NCU05342 (3'(2'),5'-bisphosphate nucleotidase), Neurospora crassa

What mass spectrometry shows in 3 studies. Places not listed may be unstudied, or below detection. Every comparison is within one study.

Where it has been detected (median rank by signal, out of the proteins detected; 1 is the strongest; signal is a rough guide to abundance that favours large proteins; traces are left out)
• cultured cells — #1000 of 3200 (2 studies, 620 to 1400)
• conidia — #1100 of 3600 (1 study)
• mycelium — #1200 of 3600 (1 study)